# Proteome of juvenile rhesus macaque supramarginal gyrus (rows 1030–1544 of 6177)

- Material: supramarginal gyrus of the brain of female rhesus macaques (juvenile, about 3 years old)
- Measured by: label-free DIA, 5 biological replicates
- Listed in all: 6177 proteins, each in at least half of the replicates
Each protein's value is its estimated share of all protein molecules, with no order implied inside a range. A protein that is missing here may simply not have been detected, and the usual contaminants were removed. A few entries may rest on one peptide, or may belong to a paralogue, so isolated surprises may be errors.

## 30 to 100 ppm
A0A1D5Q0H4; A0A1D5Q0S1; A0A1D5Q113; A0A1D5Q2D7; A0A1D5Q3G2; A0A1D5Q4F5; A0A1D5Q4G7; A0A1D5Q4L1; A0A1D5Q516; A0A1D5Q649; A0A1D5Q6N8; A0A1D5Q7J2; A0A1D5Q8V1; A0A1D5QA62; A0A1D5QAI4; A0A1D5QBF8; A0A1D5QFW4; A0A1D5QG31; A0A1D5QG32; A0A1D5QG35.
A0A1D5QIQ3; A0A1D5QJB5; A0A1D5QJU7; A0A1D5QKU6; A0A1D5QMI0; A0A1D5QN55; A0A1D5QN77; A0A1D5QPF8; A0A1D5QQZ2; A0A1D5QRK1; A0A1D5QS44; A0A1D5QSY6; A0A1D5QTM7; A0A1D5QTZ3; A0A1D5QUI1; A0A1D5QZ96; A0A1D5R1D9; A0A1D5R1F6; A0A1D5R2C0; A0A1D5R3A7.
A0A1D5R3E6; A0A1D5R4B0; A0A1D5R5I6; A0A1D5R6T2; A0A1D5R7H0; A0A1D5R913; A0A1D5R9W4; A0A1D5RAS1; A0A1D5RD80; A0A1D5RD87; A0A1D5REY6; A0A1D5RG25; A0A1D5RJ26; A0A1D5RJN2; A0A1D5RKT6; ABLIM1 (Actin binding LIM protein 1); ABLIM2 (Actin-binding LIM protein 2); ABR (Active breakpoint cluster region-related protein); ACADSB (Short/branched chain specific acyl-CoA dehydrogenase, mitochondrial); ACAT2 (Acetyl-CoA acetyltransferase 2).
ACO1 (Cytoplasmic aconitate hydratase); ACTN2 (F-actin cross-linking protein); ADAM23 (Disintegrin and metalloproteinase domain-containing protein 23 preproprotein); ADAP1 (Arf-GAP with dual PH domain-containing protein 1); ADGRL1 (Adhesion G protein-coupled receptor L1); ADORA2A (Cytospin-A); AGAP2 (Arf-GAP with GTPase, ANK repeat and PH domain-containing protein 2); AGL (Glycogen debranching enzyme); AHCYL2 (Adenosylhomocysteinase like 2); AHNAK (AHNAK nucleoprotein); AHRR (Programmed cell death protein 6); AHSA1 (Activator of 90 kDa heat shock protein ATPase homolog 1); AK2 (Adenylate kinase 2, mitochondrial); AKAP7 (A-kinase anchoring protein 7); ALCAM (CD166 antigen); ALDH9A1 (4-trimethylaminobutyraldehyde dehydrogenase); AMPD2 (AMP deaminase); ANK3 (Ankyrin 3); ANXA1 (Annexin); ANXA11 (Annexin).
ANXA7 (Annexin); AP1M1 (AP-1 complex subunit mu-1); AP3M2 (AP-3 complex subunit mu-2); APP (Amyloid-beta precursor protein); APPL1 (DCC-interacting protein 13-alpha); ARHGAP32 (Rho GTPase-activating protein 32); ARHGDIA (Rho GDP-dissociation inhibitor 1); ARHGEF7 (Rho guanine nucleotide exchange factor 7); ARL8B (ADP-ribosylation factor-like protein 8B); ARMC9 (LisH domain-containing protein ARMC9); ARPC5 (Actin-related protein 2/3 complex subunit 5); ARPP19 (cAMP-regulated phosphoprotein 19); ARRB1 (Beta-arrestin-1); ASRGL1 (Isoaspartyl peptidase/L-asparaginase); ATIC (Bifunctional purine biosynthesis protein ATIC); ATP6V0C (V-type proton ATPase proteolipid subunit); ATP8A1 (Phospholipid-transporting ATPase); ATP9A (Phospholipid-transporting ATPase); BCAS1 (Brain enriched myelin associated protein 1); BDH1 (D-beta-hydroxybutyrate dehydrogenase, mitochondrial).
BRK1 (Protein BRICK1); BRSK1 (BR serine/threonine kinase 1); BSCL2 (Seipin); C14H11orf68 (Basophilic leukemia-expressed protein Bles03); CAB39 (Calcium-binding protein 39); CAB39L (Calcium binding protein 39 like); CACNG3 (Voltage-dependent calcium channel gamma-3 subunit); CAMK1D (calcium/calmodulin-dependent protein kinase); CAMK4 (Calcium/calmodulin-dependent protein kinase type IV); CAMKK2 (calcium/calmodulin-dependent protein kinase); CASK (Peripheral plasma membrane protein CASK); CDC37 (Hsp90 co-chaperone Cdc37); CDH2 (Cadherin-2); CDIP1 (Cell death-inducing p53-target protein 1); CDK5 (Cyclin-dependent kinase 5); CELF2 (CUGBP Elav-like family member 2); CHGB (Secretogranin-1); CHL1 (Neural cell adhesion molecule L1-like protein); CHMP2A (Charged multivesicular body protein 2A); CIC (Protein capicua homolog).
CLASP2 (CLIP-associating protein 1); CLIP2 (CAP-Gly domain containing linker protein 2); CMTM5 (CKLF like MARVEL transmembrane domain containing 5); COA6 (Cytochrome c oxidase assembly factor 6 homolog); COMT (Catechol O-methyltransferase); COPS2 (COP9 signalosome complex subunit 2); COPS7A (COP9 signalosome complex subunit 7a); COPS8 (COP9 signalosome complex subunit 8); CORO1B (Coronin); CORO1C (Coronin); CPE (Carboxypeptidase E); CRKL (Crk-like protein); CSNK2B (Casein kinase II subunit beta); CST3 (Cystatin-C); CTNNA3 (Catenin alpha-3); CTNND1 (Catenin delta 1); CUL3 (Cullin-3); DAZAP1 (Cold-inducible RNA-binding protein); DCTN4 (Dynactin subunit 4); DCXR (L-xylulose reductase).
DDOST (Dolichyl-diphosphooligosaccharide--protein glycosyltransferase 48 kDa subunit); DDX6 (Probable ATP-dependent RNA helicase DDX6); DGKB (Diacylglycerol kinase); DLG3 (Discs large MAGUK scaffold protein 3); DLGAP1 (DLG associated protein 1); DLGAP3 (DLG associated protein 3); DNAJA1 (DnaJ homolog subfamily A member 1); DNAJB1 (DnaJ heat shock protein family (Hsp40) member B1); DND1 (Dead end protein homolog 1); DSTYK (Dual serine/threonine and tyrosine protein kinase); DYNC1I1 (Cytoplasmic dynein 1 intermediate chain 1); DYNC1LI2 (Dynein light intermediate chain); EEF1D (Elongation factor 1-delta); EFHD2 (EF-hand domain family member D2); EGK_00034 (Huntingtin); EGK_01038 (CTLH domain-containing protein); EGK_01256 (26S proteasome non-ATPase regulatory subunit 4); EGK_02056 (Saccharopine dehydrogenase-like oxidoreductase); EGK_02112 (Guanine nucleotide-binding protein subunit gamma); EGK_02605 (Receptor-type tyrosine-protein phosphatase alpha).
EGK_02871 (Small ribosomal subunit protein eS10); EGK_03116 (NADH-cytochrome b5 reductase); EGK_03827 (Prolow-density lipoprotein receptor-related protein 1); EGK_04078 (Leukotriene A(4) hydrolase); EGK_04310 (Density-regulated protein); EGK_08438 (Tumor endothelial marker 7); EGK_09503 (Proteasome assembly chaperone 2); EGK_09507 (AFG3-like protein 2); EGK_11536 (ADP-ribosylation factor); EGK_13649 (Argininosuccinate lyase); EGK_13792 (Late secretory pathway protein AVL9-like protein); EGK_14818 (Ribosomal protein); EGK_15252 (A kinase-anchoring proteins AKAP-5 and AKAP-12 calmodulin (CaM)-binding domain-containing protein); EGK_15610 (Adhesion G protein-coupled receptor A3); EGK_16508 (Actin, cytoplasmic 1); EGK_18575 (Eukaryotic translation initiation factor 5); EGK_18602 (FHA domain-containing protein); EGK_18643 (DLG associated protein 2); EGK_18751 (Leucine-rich glioma-inactivated protein 3); EGK_18995 (Armadillo repeat-containing protein 1).
EGK_19529 (Putative G-protein coupled receptor 158); EGK_19771 (DUF4605 domain-containing protein); EGK_20384 (Peptidyl-prolyl cis-trans isomerase D); EGK_20887 (Lysosome-associated membrane glycoprotein 2); EGK_21102 (Uncharacterized protein); ELOC (Elongin-C); ENOPH1 (Enolase-phosphatase E1); EPM2AIP1 (EPM2A interacting protein 1); EPS15L1 (Epidermal growth factor receptor substrate 15-like 1); ERC2 (ELKS/RAB6-interacting/CAST family member 2); ERF ([tau protein] kinase); ETFDH (Electron transfer flavoprotein-ubiquinone oxidoreductase); F6PTJ8; F6QED1; F6RW81; F6RXP9; F6SI61; F6STY8; F6T0E0; F6T0Z6.
F6UG50; F6W0E5; F6WA43 (Uncharacterized protein); F6X8A9; F6XLN8; F6YH87; F6YTN9; F7AG60; F7CSP8; F7D9J7; F7DE36; F7EG47; F7FNK7 (40S ribosomal protein S25); F7FVR3; F7FYX9; F7GKI2; F7GSN5; F7HHF9 (26S proteasome regulatory subunit 4); F7HUG3; FABP7 (Fatty acid binding protein 7).
FBXL16 (F-box/LRR-repeat protein 16); FBXL2 (F-box and leucine rich repeat protein 2); FKBP4 (peptidylprolyl isomerase); FN3K (protein-ribulosamine 3-kinase); GABBR2 (Gamma-aminobutyric acid type B receptor subunit 2); GABRB2 (Gamma-aminobutyric acid receptor subunit beta-2); GAD2 (Glutamate decarboxylase 2); GAK (Cyclin-G-associated kinase); GGT7 (Glutathione hydrolase); GLRX5 (Glutaredoxin-related protein 5, mitochondrial); GNA13 (G protein subunit alpha 13); GNB4 (G protein subunit beta 4); GNG10 (Guanine nucleotide-binding protein subunit gamma); GPX1 (Glutathione peroxidase); GRIA4 (Glutamate receptor); GRIN1 (Glutamate receptor); GRK2 (G protein-coupled receptor kinase); GSTA4 (glutathione transferase); GUCY1A2 (Guanylate cyclase soluble subunit alpha-2); GUCY1B1 (Guanylate cyclase soluble subunit beta-1).
GUK1 (Guanylate kinase); H9EQC8; H9ERY2; H9FU37; H9FWY4; HADHA (Trifunctional enzyme subunit alpha, mitochondrial); HAPLN2 (Hyaluronan and proteoglycan link protein 2); HAPLN4 (Hyaluronan and proteoglycan link protein 4); HBQ1 (Hemoglobin subunit theta 1); HCN1 (Hyperpolarization activated cyclic nucleotide gated potassium channel 1); HDGFL3 (HDGF like 3); HIBCH (3-hydroxyisobutyryl-CoA hydrolase); HINT1 (Histidine triad nucleotide-binding protein 1); HSBP1 (Heat shock factor-binding protein 1); HSD17B4 (Peroxisomal multifunctional enzyme type 2); HSPA2 (Heat shock-related 70 kDa protein 2); HTRA2 (Serine protease HTRA2, mitochondrial); HYOU1 (Hypoxia up-regulated protein 1); I2CUM6; I2CYY2.
ILF2 (Interleukin enhancer-binding factor 2); ILF3 (Interleukin enhancer binding factor 3); IPO7 (Importin 7); IQSEC1 (IQ motif and Sec7 domain ArfGEF 1); IQSEC2 (IQ motif and Sec7 domain ArfGEF 2); ITSN1 (Intersectin-1); IVD (Isovaleryl-CoA dehydrogenase, mitochondrial); KCNA2 (Potassium voltage-gated channel subfamily A member 2); KCNA3 (Potassium voltage-gated channel subfamily A member 3); KCTD12 (BTB/POZ domain-containing protein KCTD12); KCTD16 (Potassium channel tetramerization domain containing 16); KHDRBS1 (KH domain-containing, RNA-binding, signal transduction-associated protein 1); KIAA1549L (KIAA1549 like); KIF1A (plus-end-directed kinesin ATPase); KIF21A (Kinesin-like protein KIF21A); KLC2 (Kinesin light chain); LGI1 (Leucine-rich glioma-inactivated protein 1); LINGO1 (Leucine rich repeat and Ig domain containing 1); LNPK (Endoplasmic reticulum junction formation protein lunapark); LOC106992427 (RNA-binding protein 14).
LOC106999718 (40S ribosomal protein S26); LOC702125 (AAA+ ATPase domain-containing protein); LOC706087 (40S ribosomal protein S12); LOC706480 (Nucleosome assembly protein 1-like 1); LOC706634 (glutathione transferase); LOC719242 (Large ribosomal subunit protein eL20); LRRC47 (Leucine-rich repeat-containing protein 47); LRRC57 (Leucine-rich repeat-containing protein 57); LYPLA1 (Acyl-protein thioesterase 1); MACROD1 (MACRO domain-containing protein 1); MADD (MAP kinase-activating death domain protein); MAP1LC3A (Microtubule associated protein 1 light chain 3 alpha); MAP2K4 (Dual specificity mitogen-activated protein kinase kinase 4); MAP4 (Microtubule-associated protein); MAP4K4 (non-specific serine/threonine protein kinase); MAP6D1 (MAP6 domain-containing protein 1); MAPK10 (Stress-activated protein kinase JNK); MBLAC2 (Acyl-coenzyme A thioesterase MBLAC2); MCTS1 (Malignant T-cell-amplified sequence); MKLN1 (Muskelin).
MLF2 (Myeloid leukemia factor 2); MPC1 (Mitochondrial pyruvate carrier); MPST (Sulfurtransferase); MRPS36 (28S ribosomal protein S36, mitochondrial); MSN (Moesin); MTCH1 (Mitochondrial carrier homolog 1); MTHFD1 (C-1-tetrahydrofolate synthase, cytoplasmic); MTX2 (Metaxin-2); MYADM (Myeloid-associated differentiation marker); MYH14 (Myosin heavy chain 14); MYL9 (Myosin light chain 9); MYLK (Myosin light chain kinase, smooth muscle); MYO18A (Unconventional myosin-XVIIIa); NARS1 (Asparagine--tRNA ligase, cytoplasmic); NAXD (ATP-dependent (S)-NAD(P)H-hydrate dehydratase); NCK2 (Cytoplasmic protein); NCKIPSD (NCK interacting protein with SH3 domain); ND1 (NADH-ubiquinone oxidoreductase chain 1); ND6 (NADH-ubiquinone oxidoreductase chain 6); NDRG3 (NDRG family member 3).
NEBL (LIM and SH3 domain protein 1); NECTIN1 (Nectin-1); NIT1 (Deaminated glutathione amidase); NIT2 (Omega-amidase NIT2); NLGN4Y (Neuroligin 4 Y-linked); NME3 (Nucleoside diphosphate kinase); NMRAL1 (NmrA-like family domain-containing protein 1); NMT1 (Glycylpeptide N-tetradecanoyltransferase); NOVA1 (NOVA alternative splicing regulator 1); NQO1 (NAD(P)H dehydrogenase [quinone] 1); NRN1 (Neuritin 1); NRXN1 (Neurexin-1); NUDC (Nuclear migration protein nudC); NUDT3 (diphosphoinositol-polyphosphate diphosphatase); NUMBL (NUMB like endocytic adaptor protein); OGDHL (2-oxoglutarate dehydrogenase-like, mitochondrial); OGT (UDP-N-acetylglucosamine--peptide N-acetylglucosaminyltransferase 110 kDa subunit); OVGP1 (Methylosome protein WDR77); PA2G4 (Proliferation-associated protein 2G4); PAFAH1B2 (Platelet-activating factor acetylhydrolase IB subunit alpha2).
PAIP1 (Polyadenylate-binding protein-interacting protein 1); PAQR8 (Membrane progestin receptor beta); PC (Pyruvate carboxylase); PCDH1 (Protocadherin 1); PCLO (Protein piccolo); PCYOX1 (Prenylcysteine oxidase 1); PCYT2 (Ethanolamine-phosphate cytidylyltransferase); PDAP1 (PDGFA associated protein 1); PDE1A (Phosphodiesterase); PDE1B (Phosphodiesterase); PEPD (Xaa-Pro dipeptidase); PEX5L (PEX5-related protein); PFDN1 (Prefoldin subunit 1); PFDN2 (Prefoldin subunit 2); PFDN5 (Prefoldin subunit 5); PGD (6-phosphogluconate dehydrogenase, decarboxylating); PGLS (6-phosphogluconolactonase); PI4KA (Phosphatidylinositol 4-kinase alpha); PIP4K2B (1-phosphatidylinositol-5-phosphate 4-kinase); PIP5K1C (Phosphatidylinositol-4-phosphate 5-kinase type 1 gamma).
PITPNA (Phosphatidylinositol transfer protein alpha isoform); PKP4 (Plakophilin 4); PLS3 (Plastin-3); PLXNA1 (Plexin-A1); PNPO (Pyridoxine-5'-phosphate oxidase); PPA2 (Inorganic pyrophosphatase); PPFIA2 (PTPRF interacting protein alpha 2); PPFIA3 (Liprin-alpha-3); PPIF (Peptidyl-prolyl cis-trans isomerase); PPM1A (Protein phosphatase 1A); PPME1 (Protein phosphatase methylesterase 1); PPP1CB (Serine/threonine-protein phosphatase); PPP1R9B (Protein phosphatase 1 regulatory subunit 9B); PPP2R2A (Serine/threonine-protein phosphatase 2A 55 kDa regulatory subunit B); PPP2R5C (Serine/threonine-protein phosphatase 2A 56 kDa regulatory subunit); PPP2R5E (Serine/threonine-protein phosphatase 2A 56 kDa regulatory subunit); PPT1 (Palmitoyl-protein thioesterase 1); PRKCA (Protein kinase C); PRKCE (Protein kinase C epsilon type); PRKCSH (Glucosidase 2 subunit beta).
PRKDC (DNA-dependent protein kinase catalytic subunit); PRKRA (Interferon-inducible double-stranded RNA-dependent protein kinase activator A); PRPF19 (Pre-mRNA-processing factor 19); PRPS1 (Ribose-phosphate pyrophosphokinase 1); PRPSAP2 (Phosphoribosyl pyrophosphate synthase-associated protein 2); PRRT1 (Proline rich transmembrane protein 1); PRTFDC1 (Hypoxanthine phosphoribosyltransferase); PSIP1 (PC4 and SFRS1-interacting protein); PSMA3 (Proteasome subunit alpha type); PSMA5 (Proteasome subunit alpha type); PSMA7 (Proteasome subunit alpha type); PSMB2 (Proteasome subunit beta); PSMB5 (Proteasome subunit beta); PSMB7 (Proteasome subunit beta); PSMC2 (26S proteasome regulatory subunit 7); PSMC3 (26S proteasome regulatory subunit 6A); PSMD11 (26S proteasome non-ATPase regulatory subunit 11); PSMD14 (26S proteasome non-ATPase regulatory subunit 14); PSMD2 (26S proteasome non-ATPase regulatory subunit 2); PSMD3 (26S proteasome non-ATPase regulatory subunit 3).
PSMD6 (26S proteasome non-ATPase regulatory subunit 6); PTGDS (Prostaglandin-H2 D-isomerase); PTK2B (Protein-tyrosine kinase 2-beta); PTPN11 (Tyrosine-protein phosphatase non-receptor type); PTPRD (Receptor-type tyrosine-protein phosphatase delta); RAB1A (RAB1A, member RAS onco family); RAB21 (Ras-related protein Rab-21); RAB3GAP2 (RAB3 GTPase activating non-catalytic protein subunit 2); RAB5C (small monomeric GTPase); RAB6B (Ras-related protein Rab-6B); RAB8B (small monomeric GTPase); RABGGTA (Geranylgeranyl transferase type-2 subunit alpha); RAP1GAP (RAP1 GTPase activating protein); RAP1GAP2 (RAP1 GTPase activating protein 2); RGS6 (Regulator of G protein signaling 6); RHEB (GTP-binding protein Rheb); RHOT1 (Mitochondrial Rho GTPase); ROCK2 (Rho-associated protein kinase); ROGDI (Protein rogdi homolog); RPL13 (60S ribosomal protein L13).
RPL23 (Large ribosomal subunit protein uL14); RPL27 (60S ribosomal protein L27); RPL30 (Large ribosomal subunit protein eL30); RPL32 (Ribosomal protein L32); RPL35 (Large ribosomal subunit protein uL29); RPL38 (Large ribosomal subunit protein eL38); RPL4 (Large ribosomal subunit protein uL4); RPL5 (Large ribosomal subunit protein uL18); RPL6 (60S ribosomal protein L6); RPL7 (Large ribosomal subunit protein uL30); RPL7A (60S ribosomal protein L7a); RPS11 (Small ribosomal subunit protein uS17); RPS17 (Small ribosomal subunit protein eS17); RPS19 (Small ribosomal subunit protein eS19); RRP9 (U3 small nucleolar RNA-interacting protein 2); RTCB (RNA-splicing ligase RtcB homolog); RTRAF (RNA transcription, translation and transport factor protein); SAR1B (small monomeric GTPase); SARS1 (Serine--tRNA ligase, cytoplasmic); SBF1 (SET binding factor 1).
SCAMP1 (Secretory carrier-associated membrane protein); SCG2 (Secretogranin-2); SCN2B (Sodium channel regulatory subunit beta-2); SCP2 (Sterol carrier protein 2); SEC23A (Protein transport protein SEC23); SERPINA1 (Alpha-1-antitrypsin); SGTA (Small glutamine-rich tetratricopeptide repeat-containing protein alpha); SGTB (Small glutamine-rich tetratricopeptide repeat-containing protein beta); SH3BP5 (SH3 domain-binding protein 5); SHANK2 (SH3 and multiple ankyrin repeat domains 2); SHANK3 (SH3 and multiple ankyrin repeat domains protein 3); SHISA4 (Shisa family member 4); SLC1A4 (Amino acid transporter); SLC25A46 (Mitochondrial outer membrane protein SLC25A46); SLC44A1 (Choline transporter-like protein); SLC44A2 (Choline transporter-like protein); SMAP1 (Succinate dehydrogenase complex assembly factor 4); SNRPD2 (Small nuclear ribonucleoprotein Sm D2); SNRPD3 (Small nuclear ribonucleoprotein Sm D3); SNX1 (Sorting nexin-1).
SORBS1 (Sorbin and SH3 domain containing 1); SPTA1 (Spectrin alpha chain, erythrocytic 1); SPTBN4 (Spectrin beta chain, brain 3 isoform sigma5); SRP9 (Signal recognition particle 9 kDa protein); STK32C (non-specific serine/threonine protein kinase); STK39 (non-specific serine/threonine protein kinase); STOML3 (Stomatin like 3); STXBP5 (Syntaxin-binding protein 5); SUB1 (Activated RNA polymerase II transcriptional coactivator p15); SUGT1 (Protein SGT1 homolog); SYPL1 (Synaptophysin like 1); SYT12 (Synaptotagmin-12); TARDBP (TAR DNA-binding protein 43); TBC1D9B (TBC1 domain family member 9B); TBCD (Tubulin-specific chaperone D); TCIM (Thyroid cancer-1); TECR (Very-long-chain enoyl-CoA reductase); TFG (Protein TFG isoform 1); TIMM10 (Mitochondrial import inner membrane translocase subunit); TLN2 (Talin 2).
TMED10 (Transmembrane emp24 domain-containing protein 10); TMX4 (Thioredoxin related transmembrane protein 4); TNC (Tenascin); TOLLIP (Toll-interacting protein); TOM1 (Target of myb1 membrane trafficking protein); TOMM40 (Mitochondrial import receptor subunit TOM40 homolog); TOMM5 (Mitochondrial import receptor subunit TOM5 homolog isoform 1); TP73 (Tumor protein p73); TPD52L2 (Tumor protein D54 isoform b); TPP2 (Tripeptidyl-peptidase 2); TRIM72 (RNA-binding protein FUS); TST (Sulfurtransferase); TUSC2 (Tumor suppressor 2, mitochondrial calcium regulator); TWF2 (Twinfilin actin binding protein 2); TXNDC17 (Thioredoxin domain-containing protein 17); TXNL1 (Thioredoxin-like protein 1); U2AF2 (Splicing factor U2AF subunit); UBE2O ((E3-independent) E2 ubiquitin-conjugating enzyme); UBQLN1 (Ubiquilin 1); UBXN6 (UBX domain-containing protein 6).
USP14 (Ubiquitin carboxyl-terminal hydrolase); USP7 (Ubiquitin carboxyl-terminal hydrolase 7); USP9X (ubiquitinyl hydrolase 1); VAMP3 (Vesicle associated membrane protein 3); VARS1 (Valine--tRNA ligase); VCL (Vinculin); VPS26B (VPS26, retromer complex component B); VPS29 (Vacuolar protein sorting-associated protein 29); VPS45 (Vacuolar protein sorting-associated protein 45); WARS1 (Solute carrier family 25 member 47); WDFY3 (WD repeat and FYVE domain-containing protein 3); WDR13 (WD repeat-containing protein 13); WFS1 (Wolframin); XPNPEP1 (Xaa-Pro aminopeptidase 1); YARS1 (Tyrosine--tRNA ligase).